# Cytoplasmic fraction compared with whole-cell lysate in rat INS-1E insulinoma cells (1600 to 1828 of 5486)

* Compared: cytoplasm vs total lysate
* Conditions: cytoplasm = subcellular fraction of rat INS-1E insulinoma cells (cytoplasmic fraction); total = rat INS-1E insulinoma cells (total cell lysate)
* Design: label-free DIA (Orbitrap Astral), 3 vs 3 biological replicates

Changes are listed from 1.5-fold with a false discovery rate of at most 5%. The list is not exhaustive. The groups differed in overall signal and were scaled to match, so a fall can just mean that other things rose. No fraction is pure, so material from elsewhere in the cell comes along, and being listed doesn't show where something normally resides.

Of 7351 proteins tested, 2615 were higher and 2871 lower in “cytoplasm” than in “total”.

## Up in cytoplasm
Gene	Protein	Fold	Same direction in
Cdkn3	Cyclin-dependent kinase inhibitor 3	2.4-fold	3/3
Vav3	Vav guanine nucleotide exchange factor 3	2.4-fold	3/3
Ccdc88a	Coiled coil domain containing 88A	2.4-fold	3/3
R3hcc1	R3H domain and coiled-coil containing 1	2.4-fold	3/3
Pcyt1b	choline-phosphate cytidylyltransferase	2.4-fold	3/3
Hdac7	Histone deacetylase	2.4-fold	3/3
Cacybp	Calcyclin-binding protein	2.4-fold	3/3
Gmfb	Glia maturation factor beta	2.4-fold	3/3
Kif3b	Kinesin-like protein	2.4-fold	3/3
Cand2	Cullin-associated NEDD8-dissociated protein 2	2.4-fold	3/3
Ppp1r21	Protein phosphatase 1 regulatory subunit 21	2.4-fold	3/3
Pak1	Serine/threonine-protein kinase PAK 1	2.4-fold	3/3
Ireb2	Iron-responsive element-binding protein 2	2.4-fold	3/3
Ralgdsl3	Ral guanine nucleotide dissociation stimulator like 3	2.4-fold	3/3
Map2k2	Dual specificity mitogen-activated protein kinase kinase 2	2.4-fold	3/3
Gtdc1	tRNA-queuosine alpha-mannosyltransferase	2.4-fold	3/3
Tsc1	Hamartin	2.4-fold	3/3
Myh10	Myosin-10	2.4-fold	3/3
Ddc	Aromatic-L-amino-acid decarboxylase	2.4-fold	3/3
Serpinb9	Serpin family B member 9	2.4-fold	3/3
Dgkh	Diacylglycerol kinase	2.4-fold	3/3
Map3k5	mitogen-activated protein kinase kinase kinase	2.4-fold	3/3
Urod	Uroporphyrinogen decarboxylase	2.4-fold	3/3
Wdr4	WD repeat domain 4	2.4-fold	3/3
Rilpl1	RILP-like protein 1	2.4-fold	3/3
Uba6	Ubiquitin-like modifier-activating enzyme 6	2.4-fold	3/3
Rptor	Regulatory associated protein of MTOR, complex 1	2.4-fold	3/3
Exoc5	Exocyst complex component 5	2.4-fold	3/3
Czib	CXXC motif containing zinc binding protein	2.4-fold	3/3
Tyw3	tRNA wybutosine-synthesizing protein 3 homolog	2.4-fold	3/3
Ttc4	Tetratricopeptide repeat domain 4	2.4-fold	3/3
Hgh1	Protein HGH1 homolog	2.4-fold	3/3
Garem1	GRB2 associated regulator of MAPK1 subtype 1	2.4-fold	3/3
Rnpep	Aminopeptidase B	2.4-fold	3/3
Dusp3	Dual specificity protein phosphatase	2.4-fold	3/3
Blvra	Biliverdin reductase A	2.4-fold	3/3
Pde7a	Phosphodiesterase	2.4-fold	3/3
Ncoa7	Nuclear receptor coactivator 7	2.4-fold	3/3
Dvl3	Dishevelled segment polarity protein 3	2.4-fold	3/3
Psmd10	26S proteasome non-ATPase regulatory subunit 10	2.4-fold	3/3
Mtss2	MTSS I-BAR domain containing 2	2.4-fold	3/3
Tln2	Talin 2	2.4-fold	3/3
Cpne1	Copine-1	2.4-fold	3/3
Nat9	Alpha/beta-tubulin-N-acetyltransferase 9	2.4-fold	3/3
Hmgb3	High mobility group box 3 like 1	2.4-fold	3/3
Elac1	Zinc phosphodiesterase ELAC protein 1	2.4-fold	3/3
Trmt112	Multifunctional methyltransferase subunit TRM112-like protein	2.4-fold	3/3
Gfus	GDP-L-fucose synthase	2.4-fold	3/3
Synj1	phosphoinositide 5-phosphatase	2.4-fold	3/3
Serpinb6a	Serpin B6	2.4-fold	3/3
Actr1b	Actin related protein 1B	2.4-fold	3/3
Abi2	Abl-interactor 2	2.4-fold	3/3
Prr5	Proline-rich protein 5	2.4-fold	3/3
Diaph1	Protein diaphanous homolog 1	2.4-fold	3/3
Oard1	O-acyl-ADP-ribose deacylase 1	2.4-fold	3/3
Ass1	Argininosuccinate synthase	2.4-fold	3/3
Lars1	Leucine--tRNA ligase, cytoplasmic	2.4-fold	3/3
Fasn	Fatty acid synthase	2.4-fold	3/3
Ssh2	protein-serine/threonine phosphatase	2.4-fold	3/3
Vash1	Vasohibin 1	2.4-fold	3/3
Naa80	N-alpha-acetyltransferase 80	2.4-fold	3/3
Ift27	Intraflagellar transport 27	2.4-fold	3/3
Iftap	Intraflagellar transport associated protein	2.4-fold	3/3
Lasp1	LIM and SH3 domain protein 1	2.4-fold	3/3
Uba3	NEDD8-activating enzyme E1 catalytic subunit	2.4-fold	3/3
Aco1	Aconitase 1	2.4-fold	3/3
Mtrr	Methionine synthase reductase	2.4-fold	3/3
Fdps	Farnesyl pyrophosphate synthase	2.4-fold	3/3
Mettl5	Methyltransferase-like protein 5	2.4-fold	3/3
Ppp2r2d	Serine/threonine-protein phosphatase 2A 55 kDa regulatory subunit B	2.4-fold	3/3
Rabl6	RAB, member RAS oncogene family-like 6	2.4-fold	3/3
Pip4k2a	Phosphatidylinositol 5-phosphate 4-kinase type-2 alpha	2.4-fold	3/3
Rimkla	N-acetylaspartylglutamate synthase	2.4-fold	3/3
Sh3bp1	SH3 domain-binding protein 1	2.4-fold	3/3
Dnal1	Dynein, axonemal, light chain 1	2.4-fold	3/3
Trmo	tRNA (adenine(37)-N6)-methyltransferase	2.4-fold	3/3
Ltv1	Protein LTV1 homolog	2.4-fold	3/3
Ppfia3	PTPRF interacting protein alpha 3	2.3-fold	3/3
Hmgcs1	Hydroxymethylglutaryl-CoA synthase, cytoplasmic	2.3-fold	3/3
Epg5	Ectopic P-granules 5 autophagy tethering factor	2.3-fold	3/3
Qng1	Queuosine 5'-phosphate N-glycosylase/hydrolase	2.3-fold	3/3
Vcpip1	Deubiquitinating protein VCPIP1	2.3-fold	3/3
Tbc1d10b	TBC1 domain family, member 10b	2.3-fold	3/3
Gck	Hexokinase-4	2.3-fold	3/3
Fcsk	Fucose kinase	2.3-fold	3/3
Eefsec	Selenocysteine-specific elongation factor	2.3-fold	3/3
Msra	Mitochondrial peptide methionine sulfoxide reductase	2.3-fold	3/3
Bag1	BAG family molecular chaperone regulator 1	2.3-fold	3/3
Brox	BRO1 domain-containing protein BROX	2.3-fold	3/3
Nnmt	Nicotinamide N-methyltransferase	2.3-fold	3/3
Usp14	Ubiquitin carboxyl-terminal hydrolase	2.3-fold	3/3
Chordc1	Cysteine and histidine-rich domain-containing protein 1	2.3-fold	3/3
Snx5	Sorting nexin-5	2.3-fold	3/3
Ada	Adenosine deaminase	2.3-fold	3/3
Tyms	Thymidylate synthase	2.3-fold	3/3
Naa15	N(alpha)-acetyltransferase 15, NatA auxiliary subunit	2.3-fold	3/3
Prdx5	Peroxiredoxin-5, mitochondrial	2.3-fold	3/3
Dync1h1	Cytoplasmic dynein 1 heavy chain 1	2.3-fold	3/3
Me1	NADP-dependent malic enzyme	2.3-fold	3/3
Pdlim5	PDZ and LIM domain 5	2.3-fold	3/3
Rmc1	Regulator of MON1-CCZ1	2.3-fold	3/3
Snapin	SNARE-associated protein Snapin	2.3-fold	3/3
Stk38l	non-specific serine/threonine protein kinase	2.3-fold	3/3
Ptar1	Protein prenyltransferase alpha subunit repeat containing 1	2.3-fold	3/3
Ppm1a	Protein phosphatase 1A	2.3-fold	3/3
Kars1	Lysine--tRNA ligase	2.3-fold	3/3
Ywhab	14-3-3 protein beta/alpha	2.3-fold	3/3
Pdlim1	PDZ and LIM domain protein 1	2.3-fold	3/3
Wdr53	WD repeat domain 53	2.3-fold	3/3
Ppp6r1	Protein phosphatase 6, regulatory subunit 1	2.3-fold	3/3
Ugp2	UTP--glucose-1-phosphate uridylyltransferase	2.3-fold	3/3
Ahsa1	Activator of 90 kDa heat shock protein ATPase homolog 1	2.3-fold	3/3
Nap1l4	Nucleosome assembly protein 1-like 4	2.3-fold	3/3
Cpne2	Copine-2	2.3-fold	3/3
Isoc1	Isochorismatase domain-containing protein 1	2.3-fold	3/3

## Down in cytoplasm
Gene name	Protein	Fold	Same direction in
Rnf130	E3 ubiquitin-protein ligase RNF130	10-fold	2/2
Gtpbp4	Nucleolar GTP-binding protein 1	10-fold	3/3
Clu	Clusterin	10-fold	3/3
Scaf1	Splicing factor, arginine/serine-rich 19	10-fold	2/2
Leo1	RNA polymerase-associated protein LEO1	10-fold	3/3
Sdc1	Syndecan-1	10-fold	2/2
Lsg1	Large subunit GTPase 1 homolog	10-fold	3/3
Ldlr	Low-density lipoprotein receptor	10-fold	3/3
Lmbrd1	Lysosomal cobalamin transport escort protein LMBD1	10-fold	2/2
Fus	Fus RNA binding protein	10-fold	3/3
Edem3	alpha-1,2-Mannosidase	10-fold	3/3
Pars2	Probable proline--tRNA ligase, mitochondrial	10-fold	2/2
Cdh1	Cadherin-1	10-fold	3/3
Manba	Beta-mannosidase	10-fold	3/3
Rmdn1	Regulator of microtubule dynamics protein 1	10-fold	2/2
Plp2	Proteolipid protein 2	10-fold	3/3
Ncl	Nucleolin	10-fold	3/3
Zmynd8	Zinc finger, MYND-type containing 8	10-fold	3/3
Zfp512b	Zinc finger protein 512B	10-fold	2/2
Rph3al	Rabphilin 3A-like (without C2 domains)	10-fold	2/2
Ociad1	OCIA domain-containing protein 1	10-fold	3/3
Tfrc	Transferrin receptor protein 1	10-fold	3/3
Smarca4	SWI/SNF related, matrix associated, actin dependent regulator of chromatin, subfamily a, member 4	10-fold	3/3
Mad1l1	Mitotic arrest deficient 1 like 1	10-fold	3/3
Rbm4b	RNA-binding protein 4B	10-fold	3/3
Gnb2	Guanine nucleotide-binding protein G(I)/G(S)/G(T) subunit beta-2	9.9-fold	3/3
Farp1	FERM, ARHGEF and pleckstrin domain-containing protein 1	9.9-fold	3/3
Hnrnph2	Heterogeneous nuclear ribonucleoprotein H2	9.9-fold	3/3
Spock1	Testican-1	9.9-fold	3/3
Rbm42	RNA-binding protein 42	9.8-fold	3/3
Zfx	Zinc finger protein X-linked	9.8-fold	2/2
Atf6b	Activating transcription factor 6 beta	9.8-fold	2/2
Pcgf2	Polycomb group RING finger protein 2	9.8-fold	3/3
Dpf2	Double PHD fingers 2	9.8-fold	3/3
Uhrf1	E3 ubiquitin-protein ligase UHRF	9.8-fold	2/2
Tyw1	tRNA 4-demethylwyosine synthase (AdoMet-dependent)	9.8-fold	2/2
Rbfox2	RNA binding protein fox-1 homolog 2	9.7-fold	3/3
Rell1	RELT-like 1	9.7-fold	2/2
Akap17a	A-kinase anchoring protein 17A	9.7-fold	3/3
Ints4	Integrator complex subunit 4	9.7-fold	3/3
Ccdc86	Coiled-coil domain-containing protein 86	9.7-fold	3/3
Smpd4	Sphingomyelin phosphodiesterase 4	9.7-fold	2/2
Ak2	Adenylate kinase 2, mitochondrial	9.7-fold	3/3
Tpr	Nucleoprotein TPR	9.7-fold	3/3
Fn1	Fibronectin	9.7-fold	3/3
Hnrnpl	Heterogeneous nuclear ribonucleoprotein L	9.7-fold	3/3
Pum3	Pumilio homolog 3	9.7-fold	2/2
Tcof1	Treacle ribosome biogenesis factor 1	9.6-fold	3/3
Spock2	SPARC/osteonectin, cwcv and kazal like domains proteoglycan 2	9.6-fold	3/3
Adar	Double-stranded RNA-specific adenosine deaminase	9.6-fold	3/3
Stx4	Syntaxin 4	9.6-fold	3/3
Tmem181	RGD1566403 protein	9.6-fold	3/3
Fuca2	Plasma alpha-L-fucosidase	9.6-fold	3/3
Atp11b	Phospholipid-transporting ATPase	9.6-fold	3/3
Gprc5c	G-protein coupled receptor family C group 5 member C	9.6-fold	3/3
Eogt	EGF domain-specific O-linked N-acetylglucosamine transferase	9.5-fold	3/3
Atp11a	Phospholipid-transporting ATPase	9.5-fold	2/2
Hnrnpa3	Heterogeneous nuclear ribonucleoprotein A3	9.5-fold	3/3
Zfp687	Zinc finger protein 687	9.5-fold	3/3
Nectin2	Nectin cell adhesion molecule 2	9.5-fold	3/3
Ncbp3	Nuclear cap-binding protein subunit 3	9.5-fold	2/2
Nup153	Nuclear pore complex protein Nup153	9.5-fold	3/3
Mmtag2	Multiple myeloma tumor-associated protein 2 homolog	9.5-fold	2/2
Dguok	Deoxyguanosine kinase	9.5-fold	3/3
Brd4	Bromodomain containing 4	9.5-fold	3/3
Mlycd	Malonyl-CoA decarboxylase, mitochondrial	9.5-fold	2/2
Nxf1	Nuclear RNA export factor 1	9.5-fold	3/3
Mgat5	Alpha-1,6-mannosylglycoprotein 6-beta-N-acetylglucosaminyltransferase A	9.5-fold	3/3
Ddx47	RNA helicase	9.5-fold	3/3
Lonp2	Lon protease homolog 2, peroxisomal	9.4-fold	3/3
Arid2	AT-rich interactive domain-containing protein 2	9.4-fold	3/3
Zc3h11a	C3H1-type domain-containing protein	9.4-fold	3/3
Nup155	Nucleoporin 155	9.4-fold	3/3
Naglu	Alpha-N-acetylglucosaminidase	9.4-fold	3/3
Gpkow	G-patch domain and KOW motifs-containing protein	9.4-fold	3/3
Zfp41	Zinc finger protein 41	9.4-fold	2/2
Mak16	Protein MAK16 homolog	9.4-fold	3/3
Bnip1	Vesicle transport protein SEC20	9.4-fold	3/3
Slc16a10	Monocarboxylate transporter 10	9.4-fold	3/3
Sytl4	Synaptotagmin-like protein 4	9.4-fold	3/3
Epdr1	Mammalian ependymin-related protein 1	9.3-fold	3/3
Gnaq	Guanine nucleotide-binding protein subunit alpha	9.3-fold	3/3
Dhx37	DEAH-box helicase 37	9.3-fold	2/2
Pogz	Pogo transposable element with ZNF domain	9.3-fold	3/3
Vamp3	Vesicle-associated membrane protein 3	9.3-fold	3/3
Zfr	Zinc finger RNA-binding protein	9.2-fold	3/3
Dek	Protein DEK	9.2-fold	3/3
Prnp	Major prion protein	9.2-fold	3/3
Rbm19	RNA binding motif protein 19	9.2-fold	3/3
Gcsh	Glycine cleavage system H protein, mitochondrial	9.2-fold	2/2
Golga7	Golgin subfamily A member 7	9.2-fold	2/2
Gpc4	Glypican 4	9.1-fold	3/3
Nptx1	Neuronal pentraxin-1	9.1-fold	3/3
Tent2	Poly(A) RNA polymerase GLD2	9.1-fold	2/2
Atp6v0a2	V-type proton ATPase subunit a	9.1-fold	3/3
Borcs8	BLOC-1 related complex subunit 8	9.1-fold	2/2
Mtfr1l	Mitochondrial fission regulator 1-like	9.1-fold	2/2
Gla	Alpha-galactosidase	9.1-fold	3/3
Wdr46	WD repeat domain 46	9.1-fold	3/3
Hcn4	Potassium/sodium hyperpolarization-activated cyclic nucleotide-gated channel 4	9.1-fold	2/2
Sin3a	Paired amphipathic helix protein Sin3a	9.1-fold	3/3
Disp2	Protein dispatched homolog 2	9-fold	2/2
Tmem9	Tmem9 protein	9-fold	2/2
Adam15	Disintegrin and metalloproteinase domain-containing protein 15	9-fold	2/2
Myt1	Myelin transcription factor 1	9-fold	3/3
Rbmxl1	Rbmx like 1	9-fold	3/3
Arid1b	AT-rich interaction domain 1B	9-fold	3/3
Slc20a2	Sodium-dependent phosphate transporter 2	9-fold	3/3
Smarce1	SWI/SNF-related matrix-associated actin-dependent regulator of chromatin subfamily E member 1	9-fold	3/3
Mt-nd2	NADH-ubiquinone oxidoreductase chain 2	9-fold	2/2
Nbn	Nibrin	9-fold	3/3
Mbd3	Methyl-CpG binding domain protein 3	9-fold	3/3
Ints8	Integrator complex subunit 8	8.9-fold	3/3
Cux1	Homeobox protein cut-like	8.9-fold	3/3